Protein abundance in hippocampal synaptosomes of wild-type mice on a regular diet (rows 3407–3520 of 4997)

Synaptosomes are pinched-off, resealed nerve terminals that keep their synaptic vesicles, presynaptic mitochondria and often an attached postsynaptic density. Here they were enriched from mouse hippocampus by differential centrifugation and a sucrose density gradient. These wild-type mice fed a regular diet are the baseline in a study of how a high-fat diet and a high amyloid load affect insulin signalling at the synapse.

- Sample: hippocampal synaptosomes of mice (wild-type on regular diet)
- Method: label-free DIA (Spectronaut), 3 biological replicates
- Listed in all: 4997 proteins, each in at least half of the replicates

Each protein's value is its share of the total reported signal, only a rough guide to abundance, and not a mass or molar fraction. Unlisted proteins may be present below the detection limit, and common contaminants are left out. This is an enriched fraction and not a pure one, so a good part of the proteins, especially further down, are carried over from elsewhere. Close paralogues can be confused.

{"Rank": 3407, "Symbol": "Eml4", "Protein id": "Q3UMY5", "Description": "Echinoderm microtubule-associated protein-like 4", "Amount (ppm)": 13, "Known location": "cytoplasm and cytoskeleton"}
{"Rank": 3408, "Symbol": "Serpina3k", "Protein id": "P07759", "Description": "Serine protease inhibitor A3K", "Amount (ppm)": 13, "Known location": "secreted"}
{"Rank": 3409, "Symbol": "Snrk", "Protein id": "Q8VDU5", "Description": "SNF-related serine/threonine-protein kinase", "Amount (ppm)": 13, "Known location": "nucleus"}
{"Rank": 3410, "Symbol": "Nxph1", "Protein id": "Q61200", "Description": "Neurexophilin-1", "Amount (ppm)": 13, "Known location": "secreted"}
{"Rank": 3411, "Symbol": "Cmip", "Protein id": "Q9D486", "Description": "C-Maf-inducing protein", "Amount (ppm)": 13, "Known location": "nucleus and cytoplasm"}
{"Rank": 3412, "Symbol": "Serbp1", "Protein id": "Q9CY58", "Description": "SERPINE1 mRNA-binding protein 1", "Amount (ppm)": 13, "Known location": "cytoplasm and nucleus"}
{"Rank": 3413, "Symbol": "Dnajb5", "Protein id": "O89114", "Description": "DnaJ homolog subfamily B member 5", "Amount (ppm)": 13, "Known location": ""}
{"Rank": 3414, "Symbol": "Lman2l", "Protein id": "P59481", "Description": "VIP36-like protein", "Amount (ppm)": 13, "Known location": "endoplasmic reticulum and Golgi"}
{"Rank": 3415, "Symbol": "Rb1cc1", "Protein id": "Q9ESK9", "Description": "RB1-inducible coiled-coil protein 1", "Amount (ppm)": 13, "Known location": "nucleus and cytoplasm"}
{"Rank": 3416, "Symbol": "Ankrd34b", "Protein id": "Q3UUF8", "Description": "Ankyrin repeat domain-containing protein 34B", "Amount (ppm)": 13, "Known location": "cytoplasm and nucleus"}
{"Rank": 3417, "Symbol": "Pcbd1", "Protein id": "P61458", "Description": "Pterin-4-alpha-carbinolamine dehydratase", "Amount (ppm)": 13, "Known location": "cytoplasm and nucleus"}
{"Rank": 3418, "Symbol": "Mocs3", "Protein id": "A2BDX3", "Description": "Adenylyltransferase and sulfurtransferase MOCS3", "Amount (ppm)": 13, "Known location": "cytoplasm and cytosol"}
{"Rank": 3419, "Symbol": "Pgk2", "Protein id": "P09041", "Description": "Phosphoglycerate kinase 2", "Amount (ppm)": 13, "Known location": "cytoplasm"}
{"Rank": 3420, "Symbol": "Slc35g2", "Protein id": "D3YVE8", "Description": "Solute carrier family 35 member G2", "Amount (ppm)": 13, "Known location": "cell membrane and cytoplasmic vesicle"}
{"Rank": 3421, "Symbol": "RO60", "Protein id": "O08848", "Description": "RNA-binding protein Ro60", "Amount (ppm)": 13, "Known location": "cytoplasm"}
{"Rank": 3422, "Symbol": "Pag1", "Protein id": "Q3U1F9", "Description": "Phosphoprotein associated with glycosphingolipid-enriched microdomains 1", "Amount (ppm)": 13, "Known location": "cell membrane"}
{"Rank": 3423, "Symbol": "Skic8", "Protein id": "Q9ERF3", "Description": "Superkiller complex protein 8", "Amount (ppm)": 13, "Known location": "nucleus and cytoplasm"}
{"Rank": 3424, "Symbol": "Snap23", "Protein id": "O09044", "Description": "Synaptosomal-associated protein 23", "Amount (ppm)": 13, "Known location": "cell membrane and synapse"}
{"Rank": 3425, "Symbol": "G3bp2", "Protein id": "P97379", "Description": "Ras GTPase-activating protein-binding protein 2", "Amount (ppm)": 13, "Known location": "cytoplasm and stress granule"}
{"Rank": 3426, "Symbol": "Ppp2r5c", "Protein id": "Q60996", "Description": "Serine/threonine-protein phosphatase 2A 56 kDa regulatory subunit gamma isoform", "Amount (ppm)": 13, "Known location": "nucleus and chromosome"}
{"Rank": 3427, "Symbol": "Tbc1d9b", "Protein id": "Q5SVR0", "Description": "TBC1 domain family member 9B", "Amount (ppm)": 13, "Known location": "membrane"}
{"Rank": 3428, "Symbol": "Lrrc75a", "Protein id": "Q7TSF4", "Description": "Leucine-rich repeat-containing protein 75A", "Amount (ppm)": 13, "Known location": ""}
{"Rank": 3429, "Symbol": "Dmd", "Protein id": "P11531", "Description": "Dystrophin", "Amount (ppm)": 13, "Known location": "cell membrane and sarcolemma"}
{"Rank": 3430, "Symbol": "Dnajb3", "Protein id": "O35723", "Description": "DnaJ homolog subfamily B member 3", "Amount (ppm)": 13, "Known location": ""}
{"Rank": 3431, "Symbol": "Arih1", "Protein id": "Q9Z1K5", "Description": "E3 ubiquitin-protein ligase ARIH1", "Amount (ppm)": 13, "Known location": "cytoplasm and nucleus"}
{"Rank": 3432, "Symbol": "Dvl1", "Protein id": "P51141", "Description": "Segment polarity protein dishevelled homolog DVL-1", "Amount (ppm)": 13, "Known location": "cell membrane and cytoplasm"}
{"Rank": 3433, "Symbol": "Commd9", "Protein id": "Q8K2Q0", "Description": "COMM domain-containing protein 9", "Amount (ppm)": 13, "Known location": "nucleus and cytoplasmic vesicle"}
{"Rank": 3434, "Symbol": "Usp30", "Protein id": "Q3UN04", "Description": "Ubiquitin carboxyl-terminal hydrolase 30", "Amount (ppm)": 13, "Known location": "mitochondrion"}
{"Rank": 3435, "Symbol": "Tbrg4", "Protein id": "Q91YM4", "Description": "FAST kinase domain-containing protein 4", "Amount (ppm)": 12, "Known location": "mitochondrion"}
{"Rank": 3436, "Symbol": "Fibcd1", "Protein id": "A2AV25", "Description": "Fibrinogen C domain-containing protein 1", "Amount (ppm)": 12, "Known location": "membrane"}
{"Rank": 3437, "Symbol": "Acvr1b", "Protein id": "Q61271", "Description": "Activin receptor type-1B", "Amount (ppm)": 12, "Known location": "cell membrane"}
{"Rank": 3438, "Symbol": "Elp4", "Protein id": "Q9ER73", "Description": "Elongator complex protein 4", "Amount (ppm)": 12, "Known location": "cytoplasm and nucleus"}
{"Rank": 3439, "Symbol": "Eif1b", "Protein id": "Q9CXU9", "Description": "Eukaryotic translation initiation factor 1b", "Amount (ppm)": 12, "Known location": ""}
{"Rank": 3440, "Symbol": "Ccn2", "Protein id": "P29268", "Description": "CCN family member 2", "Amount (ppm)": 12, "Known location": "secreted and extracellular space"}
{"Rank": 3441, "Symbol": "Ccm2", "Protein id": "Q8K2Y9", "Description": "Cerebral cavernous malformations protein 2 homolog", "Amount (ppm)": 12, "Known location": "cytoplasm"}
{"Rank": 3442, "Symbol": "Pkn1", "Protein id": "P70268", "Description": "Serine/threonine-protein kinase N1", "Amount (ppm)": 12, "Known location": "cytoplasm and nucleus"}
{"Rank": 3443, "Symbol": "Rnf157", "Protein id": "Q3TEL6", "Description": "E3 ubiquitin ligase Rnf157", "Amount (ppm)": 12, "Known location": "cytoplasm"}
{"Rank": 3444, "Symbol": "Npm1", "Protein id": "Q61937", "Description": "Nucleophosmin", "Amount (ppm)": 12, "Known location": "nucleus and nucleolus"}
{"Rank": 3445, "Symbol": "D17h6s53e", "Protein id": "Q9Z1R4", "Description": "Uncharacterized protein C6orf47 homolog", "Amount (ppm)": 12, "Known location": ""}
{"Rank": 3446, "Symbol": "Gas2", "Protein id": "P11862", "Description": "Growth arrest-specific protein 2", "Amount (ppm)": 12, "Known location": "cytoplasm and cytoskeleton"}
{"Rank": 3447, "Symbol": "Otud6b", "Protein id": "Q8K2H2", "Description": "Deubiquitinase OTUD6B", "Amount (ppm)": 12, "Known location": ""}
{"Rank": 3448, "Symbol": "Fbxo3", "Protein id": "Q9DC63", "Description": "F-box only protein 3", "Amount (ppm)": 12, "Known location": "nucleus"}
{"Rank": 3449, "Symbol": "Pkig", "Protein id": "O70139", "Description": "cAMP-dependent protein kinase inhibitor gamma", "Amount (ppm)": 12, "Known location": ""}
{"Rank": 3450, "Symbol": "Spart", "Protein id": "Q8R1X6", "Description": "Spartin", "Amount (ppm)": 12, "Known location": "cytoplasm and midbody"}
{"Rank": 3451, "Symbol": "Entpd1", "Protein id": "P55772", "Description": "Ectonucleoside triphosphate diphosphohydrolase 1", "Amount (ppm)": 12, "Known location": "membrane and caveola"}
{"Rank": 3452, "Symbol": "Hdac5", "Protein id": "Q9Z2V6", "Description": "Histone deacetylase 5", "Amount (ppm)": 12, "Known location": "nucleus and cytoplasm"}
{"Rank": 3453, "Symbol": "Exd2", "Protein id": "Q8VEG4", "Description": "Exonuclease 3'-5' domain-containing protein 2", "Amount (ppm)": 12, "Known location": "mitochondrion and nucleus"}
{"Rank": 3454, "Symbol": "Pex19", "Protein id": "Q8VCI5", "Description": "Peroxisomal biogenesis factor 19", "Amount (ppm)": 12, "Known location": "cytoplasm and peroxisome"}
{"Rank": 3455, "Symbol": "Trappc13", "Protein id": "Q3TIR1", "Description": "Trafficking protein particle complex subunit 13", "Amount (ppm)": 12, "Known location": ""}
{"Rank": 3456, "Symbol": "Carhsp1", "Protein id": "Q9CR86", "Description": "Calcium-regulated heat stable protein 1", "Amount (ppm)": 12, "Known location": "cytoplasm and p-body"}
{"Rank": 3457, "Symbol": "Scg3", "Protein id": "P47867", "Description": "Secretogranin-3", "Amount (ppm)": 12, "Known location": "cytoplasmic vesicle and secretory vesicle"}
{"Rank": 3458, "Symbol": "Nme3", "Protein id": "Q9WV85", "Description": "Nucleoside diphosphate kinase 3", "Amount (ppm)": 12, "Known location": "mitochondrion and cytoplasm"}
{"Rank": 3459, "Symbol": "Edil3", "Protein id": "O35474", "Description": "EGF-like repeat and discoidin I-like domain-containing protein 3", "Amount (ppm)": 12, "Known location": "secreted"}
{"Rank": 3460, "Symbol": "Otud7a", "Protein id": "Q8R554", "Description": "OTU domain-containing protein 7A", "Amount (ppm)": 12, "Known location": "cytoplasm and nucleus"}
{"Rank": 3461, "Symbol": "Kazn", "Protein id": "Q69ZS8", "Description": "Kazrin", "Amount (ppm)": 12, "Known location": "cell junction and nucleus"}
{"Rank": 3462, "Symbol": "Scoc", "Protein id": "Q78YZ6", "Description": "Short coiled-coil protein", "Amount (ppm)": 12, "Known location": "Golgi and cytoplasm"}
{"Rank": 3463, "Symbol": "Eml2", "Protein id": "Q7TNG5", "Description": "Echinoderm microtubule-associated protein-like 2", "Amount (ppm)": 12, "Known location": "cytoplasm and cytoskeleton"}
{"Rank": 3464, "Symbol": "Ccsap", "Protein id": "Q8QZT2", "Description": "Centriole, cilia and spindle-associated protein", "Amount (ppm)": 12, "Known location": "cytoplasm and cytoskeleton"}
{"Rank": 3465, "Symbol": "Rock1", "Protein id": "P70335", "Description": "Rho-associated protein kinase 1", "Amount (ppm)": 12, "Known location": "cytoplasm and cytoskeleton"}
{"Rank": 3466, "Symbol": "Osbpl2", "Protein id": "Q8BX94", "Description": "Oxysterol-binding protein-related protein 2", "Amount (ppm)": 12, "Known location": "cytoplasm and cytosol"}
{"Rank": 3467, "Symbol": "Hid1", "Protein id": "Q8R1F6", "Description": "Protein HID1", "Amount (ppm)": 12, "Known location": "cytoplasm and Golgi"}
{"Rank": 3468, "Symbol": "Sdc3", "Protein id": "Q64519", "Description": "Syndecan-3", "Amount (ppm)": 12, "Known location": "cell membrane"}
{"Rank": 3469, "Symbol": "Ttc19", "Protein id": "Q8CC21", "Description": "Tetratricopeptide repeat protein 19, mitochondrial", "Amount (ppm)": 12, "Known location": "mitochondrion"}
{"Rank": 3470, "Symbol": "Bag4", "Protein id": "Q8CI61", "Description": "BAG family molecular chaperone regulator 4", "Amount (ppm)": 12, "Known location": "cytoplasm"}
{"Rank": 3471, "Symbol": "Rps6ka1", "Protein id": "P18653", "Description": "Ribosomal protein S6 kinase alpha-1", "Amount (ppm)": 12, "Known location": "nucleus and cytoplasm"}
{"Rank": 3472, "Symbol": "Adam17", "Protein id": "Q9Z0F8", "Description": "Disintegrin and metalloproteinase domain-containing protein 17", "Amount (ppm)": 12, "Known location": "cell membrane and secreted"}
{"Rank": 3473, "Symbol": "Acss1", "Protein id": "Q99NB1", "Description": "Acetyl-coenzyme A synthetase 2-like, mitochondrial", "Amount (ppm)": 12, "Known location": "mitochondrion"}
{"Rank": 3474, "Symbol": "Vps37b", "Protein id": "Q8R0J7", "Description": "Vacuolar protein sorting-associated protein 37B", "Amount (ppm)": 12, "Known location": "late endosome membrane"}
{"Rank": 3475, "Symbol": "Slain2", "Protein id": "Q8CI08", "Description": "SLAIN motif-containing protein 2", "Amount (ppm)": 12, "Known location": "cytoplasm and cytoskeleton"}
{"Rank": 3476, "Symbol": "Sqor", "Protein id": "Q9R112", "Description": "Sulfide:quinone oxidoreductase, mitochondrial", "Amount (ppm)": 12, "Known location": "mitochondrion"}
{"Rank": 3477, "Symbol": "Igf1r", "Protein id": "Q60751", "Description": "Insulin-like growth factor 1 receptor", "Amount (ppm)": 12, "Known location": "cell membrane"}
{"Rank": 3478, "Symbol": "Znf428", "Protein id": "Q8C1M2", "Description": "Zinc finger protein 428", "Amount (ppm)": 12, "Known location": ""}
{"Rank": 3479, "Symbol": "Gpt", "Protein id": "Q8QZR5", "Description": "Alanine aminotransferase 1", "Amount (ppm)": 12, "Known location": "cytoplasm"}
{"Rank": 3480, "Symbol": "Ermn", "Protein id": "Q5EBJ4", "Description": "Ermin", "Amount (ppm)": 12, "Known location": "cytoplasm and cytoskeleton"}
{"Rank": 3481, "Symbol": "Kcnab3", "Protein id": "P97382", "Description": "Voltage-gated potassium channel subunit beta-3", "Amount (ppm)": 12, "Known location": "cytoplasm"}
{"Rank": 3482, "Symbol": "Ubr3", "Protein id": "Q5U430", "Description": "E3 ubiquitin-protein ligase UBR3", "Amount (ppm)": 12, "Known location": "membrane"}
{"Rank": 3483, "Symbol": "Scfd1", "Protein id": "Q8BRF7", "Description": "Sec1 family domain-containing protein 1", "Amount (ppm)": 12, "Known location": "cytoplasm and endoplasmic reticulum"}
{"Rank": 3484, "Symbol": "Tbl2", "Protein id": "Q9R099", "Description": "Transducin beta-like protein 2", "Amount (ppm)": 12, "Known location": ""}
{"Rank": 3485, "Symbol": "Tmed4", "Protein id": "Q8R1V4", "Description": "Transmembrane emp24 domain-containing protein 4", "Amount (ppm)": 12, "Known location": "endoplasmic reticulum"}
{"Rank": 3486, "Symbol": "Strip2", "Protein id": "Q8C9H6", "Description": "Striatin-interacting proteins 2", "Amount (ppm)": 12, "Known location": "cytoplasm"}
{"Rank": 3487, "Symbol": "Washc4", "Protein id": "Q3UMB9", "Description": "WASH complex subunit 4", "Amount (ppm)": 12, "Known location": "early endosome"}
{"Rank": 3488, "Symbol": "Chid1", "Protein id": "Q922Q9", "Description": "Chitinase domain-containing protein 1", "Amount (ppm)": 12, "Known location": "secreted and lysosome"}
{"Rank": 3489, "Symbol": "Mlec", "Protein id": "Q6ZQI3", "Description": "Malectin", "Amount (ppm)": 12, "Known location": "endoplasmic reticulum"}
{"Rank": 3490, "Symbol": "Ptprg", "Protein id": "Q05909", "Description": "Receptor-type tyrosine-protein phosphatase gamma", "Amount (ppm)": 12, "Known location": "membrane"}
{"Rank": 3491, "Symbol": "Cstf2", "Protein id": "Q8BIQ5", "Description": "Cleavage stimulation factor subunit 2", "Amount (ppm)": 12, "Known location": "nucleus"}
{"Rank": 3492, "Symbol": "Adcyap1r1", "Protein id": "P70205", "Description": "Pituitary adenylate cyclase-activating polypeptide type I receptor", "Amount (ppm)": 12, "Known location": "cell membrane"}
{"Rank": 3493, "Symbol": "Ankmy2", "Protein id": "Q3TPE9", "Description": "Ankyrin repeat and MYND domain-containing protein 2", "Amount (ppm)": 12, "Known location": "cell projection and cilium"}
{"Rank": 3494, "Symbol": "Tmem177", "Protein id": "Q8BPE4", "Description": "Transmembrane protein 177", "Amount (ppm)": 12, "Known location": "mitochondrion"}
{"Rank": 3495, "Symbol": "Aprt", "Protein id": "P08030", "Description": "Adenine phosphoribosyltransferase", "Amount (ppm)": 12, "Known location": "cytoplasm"}
{"Rank": 3496, "Symbol": "Hmgb1", "Protein id": "P63158", "Description": "High mobility group protein B1", "Amount (ppm)": 12, "Known location": "nucleus and cytoplasm"}
{"Rank": 3497, "Symbol": "Osbpl11", "Protein id": "Q8CI95", "Description": "Oxysterol-binding protein-related protein 11", "Amount (ppm)": 12, "Known location": "late endosome membrane and Golgi"}
{"Rank": 3498, "Symbol": "Triap1", "Protein id": "Q9D8Z2", "Description": "TP53-regulated inhibitor of apoptosis 1", "Amount (ppm)": 12, "Known location": "mitochondrion"}
{"Rank": 3499, "Symbol": "Cstf2t", "Protein id": "Q8C7E9", "Description": "Cleavage stimulation factor subunit 2 tau variant", "Amount (ppm)": 12, "Known location": "nucleus"}
{"Rank": 3500, "Symbol": "Snx7", "Protein id": "Q9CY18", "Description": "Sorting nexin-7", "Amount (ppm)": 12, "Known location": "early endosome membrane"}
{"Rank": 3501, "Symbol": "Plekha1", "Protein id": "Q8BUL6", "Description": "Pleckstrin homology domain-containing family A member 1", "Amount (ppm)": 12, "Known location": "cytoplasm and cell membrane"}
{"Rank": 3502, "Symbol": "Tm2d2", "Protein id": "Q8R0I4", "Description": "TM2 domain-containing protein 2", "Amount (ppm)": 12, "Known location": "membrane"}
{"Rank": 3503, "Symbol": "Dad1", "Protein id": "P61804", "Description": "Dolichyl-diphosphooligosaccharide--protein glycosyltransferase subunit DAD1", "Amount (ppm)": 12, "Known location": "endoplasmic reticulum"}
{"Rank": 3504, "Symbol": "Mrps9", "Protein id": "Q9D7N3", "Description": "Small ribosomal subunit protein uS9m", "Amount (ppm)": 12, "Known location": "mitochondrion"}
{"Rank": 3505, "Symbol": "Nono", "Protein id": "Q99K48", "Description": "Non-POU domain-containing octamer-binding protein", "Amount (ppm)": 12, "Known location": "nucleus and nucleolus"}
{"Rank": 3506, "Symbol": "Peak1", "Protein id": "Q69Z38", "Description": "Inactive tyrosine-protein kinase PEAK1", "Amount (ppm)": 12, "Known location": "cytoplasm and cytoskeleton"}
{"Rank": 3507, "Symbol": "Ube3b", "Protein id": "Q9ES34", "Description": "Ubiquitin-protein ligase E3B", "Amount (ppm)": 12, "Known location": "postsynaptic density"}
{"Rank": 3508, "Symbol": "Slc22a23", "Protein id": "Q3UHH2", "Description": "Solute carrier family 22 member 23", "Amount (ppm)": 12, "Known location": "membrane"}
{"Rank": 3509, "Symbol": "Glipr2", "Protein id": "Q9CYL5", "Description": "Golgi-associated plant pathogenesis-related protein 1", "Amount (ppm)": 12, "Known location": "Golgi"}
{"Rank": 3510, "Symbol": "Tmem178a", "Protein id": "Q9CZ16", "Description": "Transmembrane protein 178A", "Amount (ppm)": 12, "Known location": "endoplasmic reticulum"}
{"Rank": 3511, "Symbol": "Tmem115", "Protein id": "Q9WUH1", "Description": "Transmembrane protein 115", "Amount (ppm)": 12, "Known location": "Golgi"}
{"Rank": 3512, "Symbol": "Efnb1", "Protein id": "P52795", "Description": "Ephrin-B1", "Amount (ppm)": 12, "Known location": "cell membrane and membrane raft"}
{"Rank": 3513, "Symbol": "Ankrd28", "Protein id": "Q505D1", "Description": "Serine/threonine-protein phosphatase 6 regulatory ankyrin repeat subunit A", "Amount (ppm)": 12, "Known location": "nucleus and nucleoplasm"}
{"Rank": 3514, "Symbol": "Maged1", "Protein id": "Q9QYH6", "Description": "Melanoma-associated antigen D1", "Amount (ppm)": 12, "Known location": "nucleus and cytoplasm"}
{"Rank": 3515, "Symbol": "Lnpep", "Protein id": "Q8C129", "Description": "Leucyl-cystinyl aminopeptidase", "Amount (ppm)": 12, "Known location": "cell membrane and endomembrane system"}
{"Rank": 3516, "Symbol": "Elavl4", "Protein id": "Q61701", "Description": "ELAV-like protein 4", "Amount (ppm)": 12, "Known location": "cytoplasm and perikaryon"}
{"Rank": 3517, "Symbol": "Ralb", "Protein id": "Q9JIW9", "Description": "Ras-related protein Ral-B", "Amount (ppm)": 12, "Known location": "cell membrane and midbody"}
{"Rank": 3518, "Symbol": "Cnbp", "Protein id": "P53996", "Description": "CCHC-type zinc finger nucleic acid binding protein", "Amount (ppm)": 12, "Known location": "nucleus and cytoplasm"}
{"Rank": 3519, "Symbol": "Fam135b", "Protein id": "Q9DAI6", "Description": "Protein FAM135B", "Amount (ppm)": 12, "Known location": ""}
{"Rank": 3520, "Symbol": "Gramd1b", "Protein id": "Q80TI0", "Description": "Protein Aster-B", "Amount (ppm)": 12, "Known location": "endoplasmic reticulum and cell membrane"}